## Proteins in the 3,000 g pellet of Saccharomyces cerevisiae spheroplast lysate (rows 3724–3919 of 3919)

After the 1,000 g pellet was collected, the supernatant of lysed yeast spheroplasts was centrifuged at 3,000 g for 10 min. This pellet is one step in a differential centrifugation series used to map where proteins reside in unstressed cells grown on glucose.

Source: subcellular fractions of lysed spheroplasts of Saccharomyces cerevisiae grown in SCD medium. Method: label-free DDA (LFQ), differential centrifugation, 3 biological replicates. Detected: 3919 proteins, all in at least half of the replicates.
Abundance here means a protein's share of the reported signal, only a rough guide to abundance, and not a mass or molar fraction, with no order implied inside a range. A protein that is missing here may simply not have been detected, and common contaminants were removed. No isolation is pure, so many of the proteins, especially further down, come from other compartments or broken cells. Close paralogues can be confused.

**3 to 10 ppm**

| Gene | Accession | Description | Usual location |
| --- | --- | --- | --- |
| ACF2 | Q12168 | Glucan endo-1,3-beta-D-glucosidase 2 | cytoplasm |
| ADK2 | P26364 | GTP:AMP phosphotransferase, mitochondrial | mitochondrion |
| ALK2 | P32789 | Serine/threonine-protein kinase Haspin homolog ALK2 |  |
| ANY1 | Q03687 | Scramblase ANY1 | Golgi and late endosome membrane |
| APC5 | Q08683 | Anaphase-promoting complex subunit 5 | nucleus |
| APM3 | P38153 | AP-3 complex subunit mu | Golgi and cytoplasmic vesicle membrane |
| ARO9 | P38840 | Aromatic amino acid aminotransferase 2 | cytoplasm |
| ASH1 | P34233 | Transcriptional regulatory protein ASH1 | nucleus |
| ATG22 | P25568 | Autophagy-related protein 22 | vacuole |
| ATG26 | Q06321 | Sterol 3-beta-glucosyltransferase | cytoplasm and membrane |
| BAS1 | P22035 | Myb-like DNA-binding protein BAS1 | nucleus |
| BCH2 | P36122 | Protein BCH2 | Golgi |
| BEM4 | P39011 | GTPase-GDP dissociation stimulator BEM4 | nucleus and cytoplasm |
| BET4 | Q00618 | Geranylgeranyl transferase type-2 subunit alpha |  |
| BFA1 | P47113 | Mitotic check point protein BFA1 | cytoplasm and cytoskeleton |
| BNA5 | Q05979 | Kynureninase | cytoplasm and nucleus |
| BOI2 | P39969 | BEM1-interacting protein 2 | bud and bud neck |
| BRR1 | Q99177 | Pre-mRNA-splicing factor BRR1 | nucleus |
| BTS1 | Q12051 | Geranylgeranyl pyrophosphate synthase BTS1 | cytoplasm |
| BUD7 | Q08754 | Bud site selection protein 7 | Golgi |
| CAF120 | P53836 | CCR4-NOT transcriptional complex subunit CAF120 | cytoplasm and nucleus |
| CDC16 | P09798 | Anaphase-promoting complex subunit CDC16 | nucleus |
| CDC5 | P32562 | Cell cycle serine/threonine-protein kinase CDC5/MSD2 | cytoplasm and cytoskeleton |
| CDC8 | P00572 | Thymidylate kinase |  |
| CIN2 | P46670 | Tubulin-specific chaperone C | cytoplasm and cytoskeleton |
| CLB2 | P24869 | G2/mitotic-specific cyclin-2 |  |
| CLF1 | Q12309 | Pre-mRNA-splicing factor CLF1 | nucleus |
| CNA1 | P23287 | Serine/threonine-protein phosphatase 2B catalytic subunit A1 |  |
| CRM2 | Q12275 | Homeostatic regulator of DAG | vacuole and mitochondrion |
| CTF18 | P49956 | Chromosome transmission fidelity protein 18 | nucleus |
| CTO1 | P25616 | Cold tolerance protein 1 |  |
| CUL3 | P53202 | Cullin-3 |  |
| DAD3 | P69850 | DASH complex subunit DAD3 | nucleus and cytoplasm |
| DAM1 | P53267 | DASH complex subunit DAM1 | nucleus and cytoplasm |
| DAS2 | Q12084 | Putative uridine kinase DAS2 | cytoplasm and nucleus |
| DCC1 | P25559 | Sister chromatid cohesion protein DCC1 |  |
| DOS2 | P54858 | Protein DOS2 |  |
| DSD1 | P53095 | D-serine dehydratase |  |
| DUF1 | Q99247 | DUB-associated factor 1 | cytoplasm |
| DUO1 | P53168 | DASH complex subunit DUO1 | nucleus and cytoplasm |
| ENV11 | P53246 | Late endosome and vacuole interface protein 11 | nucleus |
| ESA1 | Q08649 | Histone acetyltransferase ESA1 |  |
| GDE1 | Q02979 | Glycerophosphocholine phosphodiesterase GDE1 | cytoplasm |
| GMH1 | P36125 | Protein GMH1 | Golgi and endoplasmic reticulum |
| GPB1 | Q08886 | Guanine nucleotide-binding protein subunit beta 1 | cytoplasm |
| GPM3 | Q12326 | Phosphoglycerate mutase 3 |  |
| GPN2 | Q08726 | GPN-loop GTPase 2 | cytoplasm |
| GSH1 | P32477 | Glutamate--cysteine ligase |  |
| GYP1 | Q08484 | GTPase-activating protein GYP1 | Golgi |
| HAL9 | Q12180 | Halotolerance protein 9 | cytoplasm and nucleus |
| HSM3 | P38348 | DNA mismatch repair protein HSM3 | cytoplasm |
| IRC6 | P43615 | Increased recombination centers protein 6 |  |
| ISY1 | P21374 | Pre-mRNA-splicing factor ISY1 | cytoplasm and nucleus |
| JJJ1 | P53863 | J protein JJJ1 | nucleus |
| KIN28 | P06242 | Serine/threonine-protein kinase KIN28 | nucleus |
| LDB19 | Q12502 | Protein LDB19 | cytoplasm and Golgi |
| LGE1 | Q02796 | Transcriptional regulatory protein LGE1 | nucleus |
| MAD1 | P40957 | Spindle assembly checkpoint component MAD1 | nucleus |
| MDR1 | P53258 | GTPase-activating protein GYP2 | cytoplasm |
| MDS3 | P53094 | Negative regulator of sporulation MDS3 | cytoplasm |
| MET10 | P39692 | Sulfite reductase [NADPH] flavoprotein component |  |
| MFG1 | Q07684 | Morphogenetic regulator of filamentous growth protein 1 | nucleus |
| MGS1 | P40151 | DNA-dependent ATPase MGS1 | nucleus |
| MME1 | Q03829 | Mitochondrial magnesium exporter 1 | mitochondrion |
| MSH3 | P25336 | DNA mismatch repair protein MSH3 | nucleus |
| MSN2 | P33748 | Zinc finger protein MSN2 | cytoplasm and nucleus |
| NBP35 | P52920 | Cytosolic Fe-S cluster assembly factor NBP35 | cytoplasm and nucleus |
| NDC80 | P40460 | Kinetochore protein NDC80 | nucleus and chromosome |
| NMD2 | P38798 | Nonsense-mediated mRNA decay protein 2 | cytoplasm |
| NPR3 | P38742 | Nitrogen permease regulator 3 | vacuole |
| NSE4 | P43124 | Non-structural maintenance of chromosome element 4 | nucleus |
| NTC20 | P38302 | Pre-mRNA-splicing factor NTC20 | nucleus |
| OCA4 | P25366 | Protein OCA4 |  |
| OKP1 | P53298 | Inner kinetochore subunit OKP1 | nucleus and chromosome |
| PDC2 | P32896 | Protein PDC2 |  |
| PEX6 | P33760 | Peroxisomal ATPase PEX6 | cytoplasm and cytosol |
| PHD1 | P36093 | Putative transcription factor PHD1 | nucleus |
| PHO3 | P24031 | Constitutive acid phosphatase |  |
| PHO81 | P17442 | Phosphate system positive regulatory protein PHO81 | cytoplasm and nucleus |
| PIK1 | P39104 | Phosphatidylinositol 4-kinase PIK1 | nucleus and Golgi |
| PPH3 | P32345 | Serine/threonine-protein phosphatase 4 catalytic subunit | cytoplasm and nucleus |
| PRP31 | P49704 | Pre-mRNA-processing factor 31 | nucleus |
| PRP46 | Q12417 | Pre-mRNA-splicing factor PRP46 | cytoplasm and nucleus |
| PSD2 | P53037 | Phosphatidylserine decarboxylase proenzyme 2 | Golgi and endosome membrane |
| PSH1 | Q12161 | RING finger protein PSH1 | nucleus |
| PZF1 | P39933 | Transcription factor IIIA | nucleus |
| RAM2 | P29703 | Protein farnesyltransferase/geranylgeranyltransferase type-1 subunit alpha | cytoplasm |
| RGA2 | Q06407 | Rho-type GTPase-activating protein 2 |  |
| RIC1 | P40395 | Guanine nucleotide exchange factor subunit RIC1 | Golgi |
| ROD1 | Q02805 | Protein ROD1 | membrane |
| RTC1 | Q08281 | Restriction of telomere capping protein 1 | vacuole |
| RTC3 | P38804 | Restriction of telomere capping protein 3 | cytoplasm and nucleus |
| SCC4 | P40090 | MAU2 chromatid cohesion factor homolog | nucleus |
| SDT1 | P53078 | Suppressor of disruption of TFIIS |  |
| SET1 | P38827 | Histone-lysine N-methyltransferase, H3 lysine-4 specific | nucleus and chromosome |
| SHQ1 | P40486 | Protein SHQ1 | nucleus |
| SKP2 | P42843 | F-box protein SKP2 | cytoplasm |
| SMY1 | P32364 | Kinesin-related protein SMY1 | cytoplasm and cytoskeleton |
| SNF3 | P10870 | Low glucose sensor SNF3 | cell membrane |
| SPC25 | P40014 | Kinetochore protein SPC25 | nucleus and chromosome |
| SPC72 | P39723 | Gamma tubulin complex adapter SPC72 | cytoplasm and cytoskeleton |
| SPP1 | Q03012 | COMPASS component SPP1 | nucleus |
| SRS2 | P12954 | ATP-dependent DNA helicase SRS2 | nucleus |
| SSY5 | P47002 | SPS-sensor serine protease component SSY5 | cell membrane |
| STP22 | P25604 | Suppressor protein STP22 of temperature-sensitive alpha-factor receptor and arginine permease | cytoplasm and endosome |
| STU1 | P38198 | Protein STU1 | nucleus and cytoplasm |
| SUC2 | P00724 | Invertase 2 | cytoplasm and secreted |
| SWA2 | Q06677 | Auxilin-like clathrin uncoating factor SWA2 | cytoplasm and endoplasmic reticulum |
| SWC5 | P38326 | SWR1-complex protein 5 | nucleus |
| SWC7 | Q06707 | SWR1-complex protein 7 | nucleus |
| SWD3 | P38123 | COMPASS component SWD3 | nucleus and chromosome |
| SWI5 | P08153 | Transcriptional factor SWI5 | nucleus and cytoplasm |
| TEL2 | P53038 | Telomere length regulation protein TEL2 | nucleus and chromosome |
| TIP41 | Q12199 | Type 2A phosphatase activator TIP41 | cytoplasm and nucleus |
| TMA10 | Q06177 | Translation machinery-associated protein 10 | cytoplasm and nucleus |
| TRI1 | Q05024 | Protein TRI1 | cytoplasm and nucleus |
| TRM12 | Q04235 | tRNA wybutosine-synthesizing protein 2 | cytoplasm |
| TRS23 | Q03784 | Trafficking protein particle complex subunit 23 | Golgi and endoplasmic reticulum |
| ULS1 | Q08562 | ATP-dependent helicase ULS1 | nucleus |
| URK1 | P27515 | Uridine kinase | cytoplasm and nucleus |
| VID30 | P53076 | GID complex subunit 1 | nucleus and cytoplasm |
| VPS51 | P36116 | Vacuolar protein sorting-associated protein 51 | Golgi and endosome membrane |
| VPS54 | Q12071 | Vacuolar protein sorting-associated protein 54 | Golgi and endosome membrane |
| VPS70 | P47161 | Vacuolar protein sorting-associated protein 70 | membrane |
| VPS8 | P39702 | Vacuolar protein sorting-associated protein 8 | Golgi |
| VTA1 | Q06263 | Vacuolar protein sorting-associated protein VTA1 | cytoplasm and endosome membrane |
| WTM2 | Q12206 | Transcriptional modulator WTM2 |  |
| YAE1 | P47118 | Protein YAE1 | cytoplasm and nucleus |
| YAP3 | P38749 | AP-1-like transcription factor YAP3 | cytoplasm and nucleus |
| YCL049C | P25577 | Uncharacterized protein YCL049C |  |
| YDR239C | Q03780 | Uncharacterized protein YDR239C | cytoplasm |
| YDR444W | Q04093 | Putative lipase YDR444W | cytoplasm |
| YEL1 | P34225 | Guanine-nucleotide exchange factor YEL1 | cytoplasm and cell membrane |
| YER152C | P10356 | Uncharacterized protein YER152C |  |
| YFR016C | P43597 | Uncharacterized protein YFR016C |  |
| YGK1 | P53144 | 5'-deoxynucleotidase YGK1 |  |
| YGL039W | P53183 | Putative uncharacterized oxidoreductase YGL039W |  |
| YGR017W | P53210 | Uncharacterized protein YGR017W |  |
| YGR122W | P53272 | Uncharacterized protein YGR122W |  |
| YIH1 | P25637 | Protein IMPACT homolog | cytoplasm and nucleus |
| YJR142W | P47173 | Uncharacterized protein YJR142W |  |
| YKL091C | P33324 | CRAL-TRIO domain-containing protein YKL091C |  |
| YPI1 | P43587 | Type 1 phosphatases regulator YPI1 | nucleus |
| YTH1 | Q06102 | mRNA 3'-end-processing protein YTH1 | nucleus |

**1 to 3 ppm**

| Gene | Accession | Protein name | Usual location |
| --- | --- | --- | --- |
| ALD2 | P47771 | Aldehyde dehydrogenase [NAD(P)+] 1 | cytoplasm |
| ARO10 | Q06408 | Transaminated amino acid decarboxylase | cytoplasm |
| BPH1 | P25356 | Beige protein homolog 1 | cytoplasm and membrane |
| CCC2 | P38995 | Copper-transporting ATPase | Golgi |
| CDC25 | P04821 | Cell division control protein 25 | membrane |
| CEF1 | Q03654 | Pre-mRNA-splicing factor CEF1 | cytoplasm and nucleus |
| CHL1 | P22516 | ATP-dependent DNA helicase CHL1 | nucleus |
| CHS6 | P40955 | Chitin biosynthesis protein CHS6 | Golgi |
| COG3 | P40094 | Conserved oligomeric Golgi complex subunit 3 | Golgi |
| COG6 | P53959 | Conserved oligomeric Golgi complex subunit 6 | Golgi |
| COG8 | Q04632 | Conserved oligomeric Golgi complex subunit 8 | Golgi |
| EAF1 | Q06337 | Chromatin modification-related protein EAF1 | nucleus |
| EFM3 | P47163 | Protein-lysine N-methyltransferase EFM3 | cytoplasm |
| ESL2 | P36168 | EST/SMG-like protein 2 | cytoplasm and nucleus |
| GOR1 | P53839 | Glyoxylate reductase 1 | cytoplasm and nucleus |
| GYP6 | P32806 | GTPase-activating protein GYP6 | cytoplasm |
| HCS1 | P34243 | DNA polymerase alpha-associated DNA helicase A | cytoplasm and nucleus |
| HSP31 | Q04432 | Glutathione-independent glyoxalase HSP31 | cytoplasm and p-body |
| ISN1 | Q99312 | IMP-specific 5'-nucleotidase 1 |  |
| KIP2 | P28743 | Kinesin-like protein KIP2 | cytoplasm and cytoskeleton |
| KRE29 | P40026 | DNA repair protein KRE29 | nucleus and cytoplasm |
| LAA1 | P39526 | AP-1 accessory protein LAA1 | Golgi and cytoplasmic vesicle |
| MAK10 | Q02197 | N-alpha-acetyltransferase 35, NatC auxiliary subunit | cytoplasm |
| MRE11 | P32829 | Double-strand break repair protein MRE11 | nucleus and chromosome |
| NOP19 | P53317 | Nucleolar protein 19 | nucleus and nucleolus |
| PEP7 | P32609 | Vacuolar segregation protein PEP7 | vacuole |
| PEX7 | P39108 | Peroxisomal targeting signal 2 receptor | cytoplasm and cytosol |
| PGM2 | P37012 | Phosphoglucomutase 2 | cytoplasm |
| POP1 | P41812 | Ribonucleases P/MRP protein subunit POP1 | cytoplasm and nucleus |
| PPM2 | Q08282 | tRNA wybutosine-synthesizing protein 4 | cytoplasm and mitochondrion |
| PRP28 | P23394 | Pre-mRNA-splicing ATP-dependent RNA helicase PRP28 | cytoplasm and nucleus |
| RGP1 | P16664 | Guanine nucleotide exchange factor subunit RGP1 | Golgi |
| RKM1 | Q08961 | Ribosomal lysine N-methyltransferase 1 | cytoplasm and nucleus |
| RTS2 | P40962 | Zinc finger protein RTS2 | nucleus |
| RTT101 | P47050 | Cullin-8 | cytoplasm and nucleus |
| SAD1 | P43589 | Pre-mRNA-splicing factor SAD1 | nucleus |
| SAP155 | P43612 | SIT4-associating protein SAP155 | cytoplasm |
| SHE4 | P51534 | SWI5-dependent HO expression protein 4 | cytoplasm |
| SIR1 | P21691 | Regulatory protein SIR1 | nucleus and chromosome |
| SRB8 | P25648 | Mediator of RNA polymerase II transcription subunit 12 | nucleus |
| STR2 | P47164 | Cystathionine gamma-synthase | cytoplasm and nucleus |
| SWD1 | P39706 | COMPASS component SWD1 | nucleus and chromosome |
| TEL1 | P38110 | Serine/threonine-protein kinase TEL1 | nucleus and chromosome |
| TGS1 | Q12052 | Trimethylguanosine synthase | nucleus and nucleolus |
| TMT1 | P32643 | Trans-aconitate 3-methyltransferase | cytoplasm |
| TRE2 | Q08693 | Putative zinc metalloprotease TRE2 | membrane |
| VPS52 | P39904 | Vacuolar protein sorting-associated protein 52 | Golgi and endosome membrane |
| VPS9 | P54787 | Vacuolar protein sorting-associated protein 9 | cytoplasm |
| YDR248C | Q03786 | Probable gluconokinase | cytoplasm |
| YGL159W | P53110 | Uncharacterized protein YGL159W |  |
| YML082W | Q04533 | Putative cystathionine gamma-synthase YML082W |  |
| YRB30 | P53107 | Ran-specific GTPase-activating protein 30 | cytoplasm and nucleus |